Arabidopsis thaliana At5g10780, ER membrane protein complex subunit 4 [AT5G10780]

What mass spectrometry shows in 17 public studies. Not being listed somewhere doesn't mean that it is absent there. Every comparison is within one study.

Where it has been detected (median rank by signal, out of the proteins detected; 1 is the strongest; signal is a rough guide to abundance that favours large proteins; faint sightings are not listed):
* seed	#2000 of 7800 (1 study)
* embryo	#1100 of 1900 (1 study)
* seedling	#1800 of 5400 (4 studies, 1200 to 4500)
* whole plant	#2800 of 7500 (2 studies, 2500 to 3000)
* leaf epidermis (Arabidopsis thaliana with Fusarium graminearum)	#2200 of 3600 (1 study)
* root	#3100 of 7100 (4 studies, 1000 to 4300)
* shoot	#3100 of 5000 (2 studies, 2100 to 4000)

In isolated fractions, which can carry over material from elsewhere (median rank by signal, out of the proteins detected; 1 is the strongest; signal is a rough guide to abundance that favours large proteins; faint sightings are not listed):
* seed, polysomes	#460 of 5300 (1 study)

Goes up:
* nitrogen starvation vs control with nitrogen, in atg7 knockout [Arabidopsis thaliana plants]: quantified only in atg7 N starvation (n=4)
* nitrogen starvation vs control with nitrogen, in atg8 nine-gene mutant [Arabidopsis thaliana plants]: 1.7× (n=4)

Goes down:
* 48 h white light vs 0 h (etiolated) [whole seedlings of Arabidopsis thaliana Col-0 grown 3 days in the dark]: 1.6× (n=3)
* 72 h white light vs 0 h (etiolated) [whole seedlings of Arabidopsis thaliana Col-0 grown 3 days in the dark]: 1.8× (n=3)
* 96 h white light vs 0 h (etiolated) [whole seedlings of Arabidopsis thaliana Col-0 grown 3 days in the dark]: 1.7× (n=3)
* carbon starvation vs control with carbon [Arabidopsis thaliana Col-0 plants]: 1.8× (n=4)

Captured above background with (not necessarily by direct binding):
* CASP1-TurboID vs plasma membrane TurboID (SYP122) [streptavidin pull-downs from roots of Arabidopsis thaliana seedlings fed biotin]: 8.4× (n=3)
* PNET1-TurboID pull-down vs wild type [streptavidin pull-downs of biotinylated proteins from 4-day-old Arabidopsis thaliana seedlings]: quantified only in PNET1-TurboID (n=2)